Aortic arch proteins in elderly versus juvenile female rhesus macaques

Aortic arch tissue from elderly female rhesus macaques (23–27 years) was compared with that of juveniles (about 3 years) by label-free data-independent mass spectrometry. Vascular aging involves wall stiffening, matrix remodelling, calcification and accumulation of plasma proteins in the intima and media.

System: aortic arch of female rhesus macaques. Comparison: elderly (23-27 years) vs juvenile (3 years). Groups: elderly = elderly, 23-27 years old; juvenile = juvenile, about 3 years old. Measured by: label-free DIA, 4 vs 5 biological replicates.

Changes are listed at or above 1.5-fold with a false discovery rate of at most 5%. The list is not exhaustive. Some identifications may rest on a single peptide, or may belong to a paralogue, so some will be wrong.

Of 4895 proteins tested, 183 were higher and 13 lower in “elderly” than in “juvenile”.

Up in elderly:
{"Id": "ACAN", "Accession": "F6ZXF7", "Protein": "Aggrecan core protein", "Fold": "290x", "Consistent replicates": "4/4"}
{"Id": "PTPN2", "Accession": "H9EUC7", "Protein": "Tyrosine-protein phosphatase non-receptor type", "Fold": "85x", "Consistent replicates": "4/4"}
{"Id": "APCS", "Accession": "F7H1V9", "Protein": "Pentraxin family member", "Fold": "78x", "Consistent replicates": "4/4"}
{"Id": "SOST", "Accession": "F6WYL4", "Protein": "Sclerostin", "Fold": "62x", "Consistent replicates": "4/4"}
{"Id": "COL8A1", "Accession": "F7H1M7", "Protein": "Collagen type VIII alpha 1 chain", "Fold": "60x", "Consistent replicates": "4/4"}
{"Id": "C9", "Accession": "F7GRY2", "Protein": "Complement component C9", "Fold": "48x", "Consistent replicates": "4/4"}
{"Id": "TIMP3", "Accession": "G1K371", "Protein": "Metalloproteinase inhibitor 3", "Fold": "35x", "Consistent replicates": "4/4"}
{"Id": "HTRA1", "Accession": "H9FX91", "Protein": "Serine protease HTRA1", "Fold": "27x", "Consistent replicates": "4/4"}
{"Id": "MFGE8", "Accession": "G7MYS0", "Protein": "Lactadherin isoform a", "Fold": "26x", "Consistent replicates": "4/4"}
{"Id": "VTN", "Accession": "F6SSW9", "Protein": "Vitronectin", "Fold": "26x", "Consistent replicates": "4/4"}
{"Id": "TNFRSF11B", "Accession": "F7G7U5", "Protein": "Tumor necrosis factor receptor superfamily member 11B", "Fold": "24x", "Consistent replicates": "4/4"}
{"Id": "C6", "Accession": "F7HG52", "Protein": "Complement component C6", "Fold": "24x", "Consistent replicates": "4/4"}
{"Id": "F7E345", "Accession": "F7E345", "Protein": "", "Fold": "23x", "Consistent replicates": "4/4"}
{"Id": "APOE", "Accession": "I2CYL7", "Protein": "Apolipoprotein E", "Fold": "22x", "Consistent replicates": "4/4"}
{"Id": "CFHR2", "Accession": "F6XAC5", "Protein": "Complement factor H related 5", "Fold": "19x", "Consistent replicates": "4/4"}
{"Id": "C5", "Accession": "F7GHV1", "Protein": "Complement C5", "Fold": "18x", "Consistent replicates": "4/4"}
{"Id": "EGK_16447", "Accession": "G7MV54", "Protein": "Complement component C7", "Fold": "16x", "Consistent replicates": "4/4"}
{"Id": "EGK_07387", "Accession": "G7NG34", "Protein": "Tenascin", "Fold": "15x", "Consistent replicates": "4/4"}
{"Id": "LECT2", "Accession": "F6VHJ2", "Protein": "Leukocyte cell-derived chemotaxin-2", "Fold": "14x", "Consistent replicates": "4/4"}
{"Id": "A0A1D5Q7M1", "Accession": "A0A1D5Q7M1", "Protein": "", "Fold": "13x", "Consistent replicates": "4/4"}
{"Id": "CSRP2", "Accession": "H9ENY8", "Protein": "Cysteine and glycine-rich protein 2", "Fold": "13x", "Consistent replicates": "4/4"}
{"Id": "CLU", "Accession": "F6S885", "Protein": "Clusterin", "Fold": "13x", "Consistent replicates": "4/4"}
{"Id": "EGK_16061", "Accession": "G7MRW8", "Protein": "Bardet-Biedl syndrome 7 protein homolog", "Fold": "13x", "Consistent replicates": "4/4"}
{"Id": "EGK_05680", "Accession": "G7NAX2", "Protein": "Fibulin-7", "Fold": "12x", "Consistent replicates": "4/4"}
{"Id": "ABCB4", "Accession": "F7GTL2", "Protein": "ATP binding cassette subfamily B member 4", "Fold": "11x", "Consistent replicates": "4/4"}
{"Id": "AKR1B10", "Accession": "H9Z1Q8", "Protein": "Aldo-keto reductase family 1 member B10", "Fold": "11x", "Consistent replicates": "4/4"}
{"Id": "A0N065", "Accession": "A0N065", "Protein": "Coagulation factor X", "Fold": "11x", "Consistent replicates": "4/4"}
{"Id": "C8A", "Accession": "F6U5Q9", "Protein": "Complement C8 alpha chain", "Fold": "11x", "Consistent replicates": "4/4"}
{"Id": "EGK_02423", "Accession": "G7N4V5", "Protein": "Lipopolysaccharide-binding protein", "Fold": "11x", "Consistent replicates": "4/4"}
{"Id": "A0A1D5Q0U1", "Accession": "A0A1D5Q0U1", "Protein": "", "Fold": "10x", "Consistent replicates": "4/4"}
{"Id": "ITLN1", "Accession": "F7AB32", "Protein": "Intelectin 1", "Fold": "10x", "Consistent replicates": "4/4"}
{"Id": "C8B", "Accession": "A0A1D5QZ18", "Protein": "Complement component C8 beta chain", "Fold": "9.9x", "Consistent replicates": "4/4"}
{"Id": "C1QTNF5", "Accession": "F7G263", "Protein": "Complement C1q tumor necrosis factor-related protein 5", "Fold": "9.9x", "Consistent replicates": "4/4"}
{"Id": "A8CZ27", "Accession": "A8CZ27", "Protein": "Coagulation factor IX", "Fold": "9.8x", "Consistent replicates": "4/4"}
{"Id": "CCDC3", "Accession": "I2CUI5", "Protein": "Coiled-coil domain containing 3", "Fold": "9.6x", "Consistent replicates": "4/4"}
{"Id": "PCSK9", "Accession": "A8T666", "Protein": "Proprotein convertase subtilisin/kexin type 9", "Fold": "9.5x", "Consistent replicates": "4/4"}
{"Id": "ITM2C", "Accession": "F7HLD2", "Protein": "Integral membrane protein 2", "Fold": "9.4x", "Consistent replicates": "4/4"}
{"Id": "EGK_14166", "Accession": "G7MML2", "Protein": "Family with sequence similarity 180 member A", "Fold": "9.4x", "Consistent replicates": "4/4"}
{"Id": "A0A1D5RJI9", "Accession": "A0A1D5RJI9", "Protein": "", "Fold": "9.4x", "Consistent replicates": "4/4"}
{"Id": "EGK_17365", "Accession": "G7MWN8", "Protein": "Carbohydrate sulfotransferase", "Fold": "9.4x", "Consistent replicates": "4/4"}
{"Id": "PON1", "Accession": "F7H7J8", "Protein": "Paraoxonase", "Fold": "9.3x", "Consistent replicates": "4/4"}
{"Id": "APOA4", "Accession": "F7FQN6", "Protein": "Apolipoprotein A-IV", "Fold": "8.9x", "Consistent replicates": "4/4"}
{"Id": "W5QVR7", "Accession": "W5QVR7", "Protein": "Complement factor H-related 3-like protein", "Fold": "8.7x", "Consistent replicates": "4/4"}
{"Id": "EGK_01890", "Accession": "G7MF59", "Protein": "Sulfhydryl oxidase", "Fold": "8.6x", "Consistent replicates": "4/4"}
{"Id": "LTBP1", "Accession": "F7EB76", "Protein": "Latent-transforming growth factor beta-binding protein 1", "Fold": "8.5x", "Consistent replicates": "4/4"}
{"Id": "PLA2G2A", "Accession": "F7EHU8", "Protein": "Phospholipase A2", "Fold": "8.5x", "Consistent replicates": "4/4"}
{"Id": "FZD7", "Accession": "A0A1D5Q0F6", "Protein": "Frizzled class receptor 7", "Fold": "8.3x", "Consistent replicates": "3/3"}
{"Id": "SERINC3", "Accession": "F6S622", "Protein": "Serine incorporator 3", "Fold": "8.3x", "Consistent replicates": "4/4"}
{"Id": "A0A1D5Q3Z5", "Accession": "A0A1D5Q3Z5", "Protein": "", "Fold": "7.8x", "Consistent replicates": "4/4"}
{"Id": "PDGFA", "Accession": "A0A1D5Q3X9", "Protein": "Platelet-derived growth factor subunit A", "Fold": "7.7x", "Consistent replicates": "4/4"}
{"Id": "EGK_08321", "Accession": "G7NGJ1", "Protein": "Vitronectin", "Fold": "7.7x", "Consistent replicates": "4/4"}
{"Id": "APOC1B", "Accession": "H9FNA4", "Protein": "Apolipoprotein C-I, basic form", "Fold": "7.4x", "Consistent replicates": "4/4"}
{"Id": "TGFB1", "Accession": "F7HCV5", "Protein": "Transforming growth factor beta", "Fold": "7.1x", "Consistent replicates": "4/4"}
{"Id": "GPNMB", "Accession": "F7E7X4", "Protein": "Transmembrane glycoprotein NMB", "Fold": "7.1x", "Consistent replicates": "4/4"}
{"Id": "A0A1D5QAV9", "Accession": "A0A1D5QAV9", "Protein": "", "Fold": "7x", "Consistent replicates": "4/4"}
{"Id": "EGK_15524", "Accession": "G7MR81", "Protein": "Thrombospondin-2", "Fold": "7x", "Consistent replicates": "4/4"}
{"Id": "A0A1D5R733", "Accession": "A0A1D5R733", "Protein": "", "Fold": "7x", "Consistent replicates": "4/4"}
{"Id": "ADAMDEC1", "Accession": "F7GJP1", "Protein": "ADAM like decysin 1", "Fold": "6.9x", "Consistent replicates": "4/4"}
{"Id": "CRP", "Accession": "F7DHQ1", "Protein": "Pentraxin family member", "Fold": "6.8x", "Consistent replicates": "4/4"}
{"Id": "EGK_16187", "Accession": "G7MS74", "Protein": "Platelet-derived growth factor C", "Fold": "6.7x", "Consistent replicates": "4/4"}
{"Id": "SEMA3C", "Accession": "F7HNG1", "Protein": "Semaphorin-3C", "Fold": "6.4x", "Consistent replicates": "4/4"}
{"Id": "A0A1D5QQR2", "Accession": "A0A1D5QQR2", "Protein": "", "Fold": "6.3x", "Consistent replicates": "4/4"}
{"Id": "THSD4", "Accession": "F7B0D8", "Protein": "Thrombospondin type-1 domain-containing protein 4", "Fold": "6.1x", "Consistent replicates": "4/4"}
{"Id": "APOF", "Accession": "F6R1M2", "Protein": "Apolipoprotein F", "Fold": "6.1x", "Consistent replicates": "4/4"}
{"Id": "EGK_01828", "Accession": "G7MF05", "Protein": "Sushi domain-containing protein", "Fold": "5.9x", "Consistent replicates": "4/4"}
{"Id": "CD82", "Accession": "G7NDI8", "Protein": "Tetraspanin", "Fold": "5.7x", "Consistent replicates": "4/4"}
{"Id": "ITM2B", "Accession": "F7B0D0", "Protein": "Integral membrane protein 2", "Fold": "5.6x", "Consistent replicates": "4/4"}
{"Id": "C1QB", "Accession": "G7MHG1", "Protein": "Complement C1q B chain", "Fold": "5.6x", "Consistent replicates": "4/4"}
{"Id": "OAF", "Accession": "F6V7A9", "Protein": "Out at first protein homolog", "Fold": "5.5x", "Consistent replicates": "4/4"}
{"Id": "MGAT1", "Accession": "G7MUK4", "Protein": "Alpha-1,3-mannosyl-glycoprotein 2-beta-N-acetylglucosaminyltransferase", "Fold": "5.4x", "Consistent replicates": "4/4"}
{"Id": "ADAMTSL3", "Accession": "A0A1D5QQN6", "Protein": "ADAMTS like 3", "Fold": "5.4x", "Consistent replicates": "4/4"}
{"Id": "PCOLCE2", "Accession": "F6WTG2", "Protein": "Procollagen C-endopeptidase enhancer 2", "Fold": "5.4x", "Consistent replicates": "4/4"}
{"Id": "BMPR2", "Accession": "F7EGF0", "Protein": "Bone morphogenetic protein receptor type-2", "Fold": "5.3x", "Consistent replicates": "4/4"}
{"Id": "C1QC", "Accession": "F7HEL0", "Protein": "Complement C1q C chain", "Fold": "5.2x", "Consistent replicates": "4/4"}
{"Id": "SCRN2", "Accession": "F6VNV1", "Protein": "Secernin-2", "Fold": "5.1x", "Consistent replicates": "3/3"}
{"Id": "LTBP3", "Accession": "I2CTH2", "Protein": "Latent-transforming growth factor beta-binding protein 3", "Fold": "5.1x", "Consistent replicates": "4/4"}
{"Id": "F7AX91", "Accession": "F7AX91", "Protein": "", "Fold": "4.9x", "Consistent replicates": "4/4"}
{"Id": "EGK_11829", "Accession": "G7MJ48", "Protein": "Chordin", "Fold": "4.6x", "Consistent replicates": "4/4"}
{"Id": "RNASE4", "Accession": "F7FYP1", "Protein": "Ribonuclease 4", "Fold": "4.6x", "Consistent replicates": "4/4"}
{"Id": "IGFBP5", "Accession": "F6YKJ0", "Protein": "Insulin-like growth factor-binding protein 5", "Fold": "4.5x", "Consistent replicates": "4/4"}
{"Id": "BMP1", "Accession": "F7HAA9", "Protein": "Metalloendopeptidase", "Fold": "4.5x", "Consistent replicates": "4/4"}
{"Id": "WISP2", "Accession": "G7N4S0", "Protein": "CCN family member 5", "Fold": "4.4x", "Consistent replicates": "4/4"}
{"Id": "F6W6B2", "Accession": "F6W6B2", "Protein": "Ig-like domain-containing protein", "Fold": "4.4x", "Consistent replicates": "3/3"}
{"Id": "ANTXR1", "Accession": "F7A521", "Protein": "Anthrax toxin receptor 1", "Fold": "4.3x", "Consistent replicates": "4/4"}
{"Id": "ADIC", "Accession": "A0A3B0INW9", "Protein": "Complement C1q subcomponent subunit A", "Fold": "4.3x", "Consistent replicates": "4/4"}
{"Id": "ARRDC1", "Accession": "H9EZC9", "Protein": "Arrestin domain-containing protein 1", "Fold": "4.2x", "Consistent replicates": "4/4"}
{"Id": "NPNT", "Accession": "A0A1D5Q1N7", "Protein": "Nephronectin", "Fold": "4.1x", "Consistent replicates": "4/4"}
{"Id": "CFH", "Accession": "H9H3P6", "Protein": "Complement factor H", "Fold": "4.1x", "Consistent replicates": "4/4"}
{"Id": "SDCBP", "Accession": "A0A1D5RHP0", "Protein": "Syndecan binding protein", "Fold": "4.1x", "Consistent replicates": "4/4"}
{"Id": "MGP", "Accession": "A0A1D5QG79", "Protein": "Matrix Gla protein", "Fold": "4.1x", "Consistent replicates": "4/4"}
{"Id": "DIPK2A", "Accession": "F7HNR0", "Protein": "Divergent protein kinase domain 2A", "Fold": "4x", "Consistent replicates": "4/4"}
{"Id": "G7NEN3", "Accession": "G7NEN3", "Protein": "", "Fold": "4x", "Consistent replicates": "4/4"}
{"Id": "PPIC", "Accession": "F7BC33", "Protein": "Peptidyl-prolyl cis-trans isomerase", "Fold": "4x", "Consistent replicates": "4/4"}
{"Id": "FN1", "Accession": "H9Z6Z4", "Protein": "Fibronectin", "Fold": "4x", "Consistent replicates": "4/4"}
{"Id": "MMP23", "Accession": "F7FXE9", "Protein": "Matrix metalloproteinase-23", "Fold": "3.9x", "Consistent replicates": "4/4"}
{"Id": "EGK_01830", "Accession": "G7MF07", "Protein": "Complement factor H", "Fold": "3.9x", "Consistent replicates": "4/4"}
{"Id": "MAN1A1", "Accession": "F6YY29", "Protein": "alpha-1,2-Mannosidase", "Fold": "3.8x", "Consistent replicates": "4/4"}
{"Id": "QPCT", "Accession": "F7GTQ0", "Protein": "Glutaminyl-peptide cyclotransferase", "Fold": "3.8x", "Consistent replicates": "4/4"}
{"Id": "F7GZ45", "Accession": "F7GZ45", "Protein": "", "Fold": "3.8x", "Consistent replicates": "4/4"}
{"Id": "ZC3H13", "Accession": "F7HQV3", "Protein": "Carboxypeptidase B2", "Fold": "3.7x", "Consistent replicates": "4/4"}
{"Id": "DIS3L", "Accession": "A0A1D5QZF3", "Protein": "DIS3-like exonuclease 1", "Fold": "3.7x", "Consistent replicates": "4/4"}
{"Id": "INPP5F", "Accession": "F7FMT2", "Protein": "Inositol polyphosphate-5-phosphatase F", "Fold": "3.7x", "Consistent replicates": "4/4"}
{"Id": "EGK_07399", "Accession": "G7NG46", "Protein": "Protein AMBP", "Fold": "3.7x", "Consistent replicates": "4/4"}
{"Id": "CCDC80", "Accession": "F6V848", "Protein": "Coiled-coil domain-containing protein 80", "Fold": "3.7x", "Consistent replicates": "4/4"}
{"Id": "A0A1D5Q9H8", "Accession": "A0A1D5Q9H8", "Protein": "", "Fold": "3.6x", "Consistent replicates": "4/4"}
{"Id": "EGK_16678", "Accession": "G7MV93", "Protein": "Stabilin-1", "Fold": "3.6x", "Consistent replicates": "4/4"}
{"Id": "IGFBP2", "Accession": "H9F8W4", "Protein": "Insulin-like growth factor-binding protein 2", "Fold": "3.5x", "Consistent replicates": "4/4"}
{"Id": "IGFBP7", "Accession": "F6QI33", "Protein": "Insulin-like growth factor-binding protein 7", "Fold": "3.5x", "Consistent replicates": "4/4"}
{"Id": "ANTXR2", "Accession": "F7EH69", "Protein": "Anthrax toxin receptor", "Fold": "3.4x", "Consistent replicates": "4/4"}
{"Id": "TNFSF13", "Accession": "F7HGP0", "Protein": "Tumor necrosis factor ligand superfamily member 13", "Fold": "3.4x", "Consistent replicates": "4/4"}
{"Id": "TIMP1", "Accession": "H9FZ30", "Protein": "Metalloproteinase inhibitor 1", "Fold": "3.4x", "Consistent replicates": "4/4"}
{"Id": "C2", "Accession": "F6YK65", "Protein": "Complement C2", "Fold": "3.4x", "Consistent replicates": "4/4"}
{"Id": "A0A1D5Q585", "Accession": "A0A1D5Q585", "Protein": "", "Fold": "3.4x", "Consistent replicates": "4/4"}
{"Id": "B4GALT1", "Accession": "F6WPI5", "Protein": "Beta-1,4-galactosyltransferase", "Fold": "3.4x", "Consistent replicates": "4/4"}
{"Id": "PCSK5", "Accession": "A0A1D5R646", "Protein": "Proprotein convertase subtilisin/kexin type 5", "Fold": "3.4x", "Consistent replicates": "4/4"}
{"Id": "FHL3", "Accession": "A0A1D5QLX7", "Protein": "Four and a half LIM domains protein 3", "Fold": "3.2x", "Consistent replicates": "4/4"}
{"Id": "F7FQN1", "Accession": "F7FQN1", "Protein": "", "Fold": "3.2x", "Consistent replicates": "4/4"}
{"Id": "EGK_12374", "Accession": "G7NQU9", "Protein": "Polycystin-1", "Fold": "3.2x", "Consistent replicates": "4/4"}
{"Id": "GAL3ST3", "Accession": "I2CUT0", "Protein": "Galactose-3-O-sulfotransferase 3", "Fold": "3.1x", "Consistent replicates": "4/4"}
{"Id": "EFEMP1", "Accession": "G7NA36", "Protein": "EGF-containing fibulin-like extracellular matrix protein 1", "Fold": "3.1x", "Consistent replicates": "4/4"}
{"Id": "SERINC1", "Accession": "A0A1D5Q6R2", "Protein": "Serine incorporator 1", "Fold": "3x", "Consistent replicates": "4/4"}
{"Id": "MYO1B", "Accession": "F7AJ56", "Protein": "Unconventional myosin-Ib", "Fold": "3x", "Consistent replicates": "4/4"}
{"Id": "F6VD19", "Accession": "F6VD19", "Protein": "", "Fold": "3x", "Consistent replicates": "4/4"}
{"Id": "TP73", "Accession": "F7GVM5", "Protein": "Tumor protein p73", "Fold": "3x", "Consistent replicates": "4/4"}
{"Id": "A0A1D5QTJ7", "Accession": "A0A1D5QTJ7", "Protein": "", "Fold": "3x", "Consistent replicates": "4/4"}
{"Id": "EGK_18378", "Accession": "G7MYT3", "Protein": "Latent-transforming growth factor beta-binding protein 2", "Fold": "2.9x", "Consistent replicates": "4/4"}
{"Id": "CTSF", "Accession": "F7HER0", "Protein": "Cathepsin F", "Fold": "2.9x", "Consistent replicates": "4/4"}
{"Id": "FRZB", "Accession": "F7BWZ1", "Protein": "Secreted frizzled-related protein 3", "Fold": "2.8x", "Consistent replicates": "4/4"}
{"Id": "F6XFK1", "Accession": "F6XFK1", "Protein": "", "Fold": "2.8x", "Consistent replicates": "4/4"}
{"Id": "PROS1", "Accession": "F6WG91", "Protein": "Vitamin K-dependent protein S", "Fold": "2.8x", "Consistent replicates": "4/4"}
{"Id": "BCAM", "Accession": "H9Z2N4", "Protein": "Basal cell adhesion molecule", "Fold": "2.8x", "Consistent replicates": "4/4"}
{"Id": "EGK_02217", "Accession": "G7N495", "Protein": "Laminin subunit alpha-5", "Fold": "2.8x", "Consistent replicates": "4/4"}
{"Id": "RAA1", "Accession": "F7GKW9", "Protein": "Angiogenin", "Fold": "2.8x", "Consistent replicates": "4/4"}
{"Id": "LMO7", "Accession": "F7BN49", "Protein": "LIM domain 7", "Fold": "2.8x", "Consistent replicates": "4/4"}
{"Id": "FBLIM1", "Accession": "F7FNP3", "Protein": "Filamin-binding LIM protein 1", "Fold": "2.7x", "Consistent replicates": "4/4"}
{"Id": "IGF2", "Accession": "A0A1D5R7J7", "Protein": "Insulin-like growth factor 2", "Fold": "2.7x", "Consistent replicates": "4/4"}
{"Id": "FGL2", "Accession": "F7HKS2", "Protein": "Fibroleukin", "Fold": "2.7x", "Consistent replicates": "4/4"}
{"Id": "PTPRS", "Accession": "F7HG94", "Protein": "Receptor-type tyrosine-protein phosphatase S", "Fold": "2.7x", "Consistent replicates": "4/4"}
{"Id": "A0A1D5QJG0", "Accession": "A0A1D5QJG0", "Protein": "", "Fold": "2.7x", "Consistent replicates": "4/4"}
{"Id": "SLC44A1", "Accession": "A0A1D5Q3K6", "Protein": "Choline transporter-like protein", "Fold": "2.7x", "Consistent replicates": "4/4"}
{"Id": "EFEMP2", "Accession": "F6QSF0", "Protein": "EGF-containing fibulin-like extracellular matrix protein 2", "Fold": "2.6x", "Consistent replicates": "4/4"}
{"Id": "TPBG", "Accession": "F7CT46", "Protein": "Trophoblast glycoprotein", "Fold": "2.6x", "Consistent replicates": "4/4"}
{"Id": "GREM2", "Accession": "F7HBP1", "Protein": "Gremlin", "Fold": "2.6x", "Consistent replicates": "4/4"}
{"Id": "HPX", "Accession": "F7C9A4", "Protein": "Hemopexin", "Fold": "2.6x", "Consistent replicates": "4/4"}
{"Id": "TRIM47", "Accession": "F7HF49", "Protein": "E3 ubiquitin-protein ligase TRIM47", "Fold": "2.6x", "Consistent replicates": "4/4"}
{"Id": "RAB33B", "Accession": "F6PJJ4", "Protein": "small monomeric GTPase", "Fold": "2.5x", "Consistent replicates": "4/4"}
{"Id": "F6S5A2", "Accession": "F6S5A2", "Protein": "", "Fold": "2.5x", "Consistent replicates": "4/4"}
{"Id": "PCOLCE", "Accession": "A0A1D5QS54", "Protein": "Procollagen C-endopeptidase enhancer 1", "Fold": "2.5x", "Consistent replicates": "4/4"}
{"Id": "F6R8Q0", "Accession": "F6R8Q0", "Protein": "", "Fold": "2.5x", "Consistent replicates": "4/4"}
{"Id": "SYPL1", "Accession": "F7B9I1", "Protein": "Synaptophysin like 1", "Fold": "2.5x", "Consistent replicates": "4/4"}
{"Id": "F7ALL1", "Accession": "F7ALL1", "Protein": "", "Fold": "2.5x", "Consistent replicates": "4/4"}
{"Id": "C14H11orf91", "Accession": "A0A1D5RK97", "Protein": "CD59 glycoprotein", "Fold": "2.5x", "Consistent replicates": "4/4"}
{"Id": "EGK_14526", "Accession": "G7MQV1", "Protein": "CARMIL-like protein", "Fold": "2.4x", "Consistent replicates": "4/4"}
{"Id": "ITGB5", "Accession": "F7GE04", "Protein": "Integrin beta", "Fold": "2.4x", "Consistent replicates": "4/4"}
{"Id": "MCAM", "Accession": "A0A1D5Q716", "Protein": "Cell surface glycoprotein MUC18", "Fold": "2.4x", "Consistent replicates": "4/4"}
{"Id": "TINAGL1", "Accession": "G7MI74", "Protein": "Tubulointerstitial nephritis antigen-like isoform 1", "Fold": "2.4x", "Consistent replicates": "4/4"}
{"Id": "EGK_04922", "Accession": "G7N983", "Protein": "Secreted phosphoprotein 24", "Fold": "2.3x", "Consistent replicates": "4/4"}
{"Id": "RAB5C", "Accession": "A0A1D5QW07", "Protein": "small monomeric GTPase", "Fold": "2.3x", "Consistent replicates": "4/4"}
{"Id": "CD14", "Accession": "B3Y6B8", "Protein": "Monocyte differentiation antigen CD14", "Fold": "2.3x", "Consistent replicates": "4/4"}
{"Id": "F7F0H8", "Accession": "F7F0H8", "Protein": "", "Fold": "2.3x", "Consistent replicates": "4/4"}
{"Id": "LGR6", "Accession": "F6TE88", "Protein": "Leucine rich repeat containing G protein-coupled receptor 6", "Fold": "2.2x", "Consistent replicates": "4/4"}
{"Id": "TSPAN14", "Accession": "A0A1D5Q314", "Protein": "Tetraspanin", "Fold": "2.2x", "Consistent replicates": "4/4"}
{"Id": "CNTN1", "Accession": "F7H8M8", "Protein": "Contactin-1", "Fold": "2.2x", "Consistent replicates": "4/4"}
{"Id": "A0A1D5Q6T3", "Accession": "A0A1D5Q6T3", "Protein": "", "Fold": "2.1x", "Consistent replicates": "4/4"}
{"Id": "CD47", "Accession": "F7A802", "Protein": "Leukocyte surface antigen CD47", "Fold": "2.1x", "Consistent replicates": "4/4"}
{"Id": "ATP2B4", "Accession": "F7HU61", "Protein": "Calcium-transporting ATPase", "Fold": "2.1x", "Consistent replicates": "4/4"}
{"Id": "PAPSS2", "Accession": "F7HUI6", "Protein": "3'-phosphoadenosine 5'-phosphosulfate synthase 2", "Fold": "2.1x", "Consistent replicates": "4/4"}
{"Id": "RPS27A", "Accession": "F6Q836", "Protein": "Ubiquitin-ribosomal protein eS31 fusion protein", "Fold": "2.1x", "Consistent replicates": "4/4"}
{"Id": "CHMP1B", "Accession": "H9EQ92", "Protein": "Charged multivesicular body protein 1b", "Fold": "2x", "Consistent replicates": "4/4"}
{"Id": "ADCY5", "Accession": "A0A1D5QWQ7", "Protein": "Adenylate cyclase type 5", "Fold": "2x", "Consistent replicates": "4/4"}
{"Id": "APP", "Accession": "A0A1D5R7X6", "Protein": "Amyloid-beta A4 protein", "Fold": "2x", "Consistent replicates": "4/4"}
{"Id": "STK38L", "Accession": "F7E684", "Protein": "non-specific serine/threonine protein kinase", "Fold": "2x", "Consistent replicates": "4/4"}
{"Id": "ANO6", "Accession": "F7GVV8", "Protein": "Anoctamin", "Fold": "2x", "Consistent replicates": "4/4"}
{"Id": "STAT3", "Accession": "F7G8G5", "Protein": "Signal transducer and activator of transcription", "Fold": "1.9x", "Consistent replicates": "4/4"}
{"Id": "RAB6A", "Accession": "G7NEA4", "Protein": "small monomeric GTPase", "Fold": "1.9x", "Consistent replicates": "4/4"}
{"Id": "A0A1D5RAY5", "Accession": "A0A1D5RAY5", "Protein": "", "Fold": "1.9x", "Consistent replicates": "4/4"}
{"Id": "NEK7", "Accession": "A0A1D5QLT8", "Protein": "NEK6-subfamily protein kinase", "Fold": "1.9x", "Consistent replicates": "4/4"}
{"Id": "DAAM2", "Accession": "F6QKB4", "Protein": "Dishevelled associated activator of morphosis 2", "Fold": "1.9x", "Consistent replicates": "4/4"}
{"Id": "EGK_19349", "Accession": "G7N0A1", "Protein": "Plectin", "Fold": "1.8x", "Consistent replicates": "4/4"}
{"Id": "PPT1", "Accession": "A0A1D5QL55", "Protein": "Palmitoyl-protein thioesterase 1", "Fold": "1.8x", "Consistent replicates": "4/4"}
{"Id": "SLC44A2", "Accession": "F6RT54", "Protein": "Choline transporter-like protein", "Fold": "1.8x", "Consistent replicates": "4/4"}
{"Id": "A0A1D5R6X7", "Accession": "A0A1D5R6X7", "Protein": "", "Fold": "1.8x", "Consistent replicates": "4/4"}
{"Id": "RAC1", "Accession": "H9ZBW3", "Protein": "small monomeric GTPase", "Fold": "1.7x", "Consistent replicates": "4/4"}

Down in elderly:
{"Gene or accession": "F7HKV9", "Accession": "F7HKV9", "Name": "", "Fold": "13x", "Consistent replicates": "2/2"}
{"Gene or accession": "CRMP1", "Accession": "F7BMS3", "Name": "Dihydropyrimidinase-related protein 1", "Fold": "13x", "Consistent replicates": "4/4"}
{"Gene or accession": "F7F8K7", "Accession": "F7F8K7", "Name": "", "Fold": "4.8x", "Consistent replicates": "4/4"}
{"Gene or accession": "GFRA1", "Accession": "F7GPD1", "Name": "GDNF family receptor alpha-1", "Fold": "3x", "Consistent replicates": "2/2"}
{"Gene or accession": "GPC1", "Accession": "H9EWH5", "Name": "Glypican-1", "Fold": "2.7x", "Consistent replicates": "4/4"}
{"Gene or accession": "EGK_04932", "Accession": "G7N991", "Name": "Collagen alpha-3(VI) chain", "Fold": "2.6x", "Consistent replicates": "4/4"}
{"Gene or accession": "ITGA9", "Accession": "F6T4B4", "Name": "Integrin alpha-9", "Fold": "2.6x", "Consistent replicates": "4/4"}
{"Gene or accession": "F6Y4T3", "Accession": "F6Y4T3", "Name": "", "Fold": "2.3x", "Consistent replicates": "4/4"}
{"Gene or accession": "A0A1D5Q1G9", "Accession": "A0A1D5Q1G9", "Name": "", "Fold": "2.3x", "Consistent replicates": "4/4"}
{"Gene or accession": "F6VS17", "Accession": "F6VS17", "Name": "", "Fold": "2x", "Consistent replicates": "4/4"}
{"Gene or accession": "OGN", "Accession": "F6TE11", "Name": "Mimecan", "Fold": "1.9x", "Consistent replicates": "4/4"}
{"Gene or accession": "CENPV", "Accession": "H9Z660", "Name": "Centromere protein V", "Fold": "1.9x", "Consistent replicates": "4/4"}
{"Gene or accession": "EGK_08854", "Accession": "G7NJ70", "Name": "C-type mannose receptor 2", "Fold": "1.8x", "Consistent replicates": "4/4"}

Increases are dominated by proteins that accumulate in aged arterial walls: serum amyloid P component, the membrane attack complex components C5–C9, vitronectin, clusterin and apolipoprotein E, together with matrix remodellers such as TIMP3, HTRA1 and collagen VIII. The large rise in aggrecan fits the chondroid-like proteoglycan accumulation reported in aging arteries, and sclerostin and osteoprotegerin (TNFRSF11B) are linked to vascular calcification. Young adults and the middle-aged animal sit partway along this change, consistent with a gradual age effect.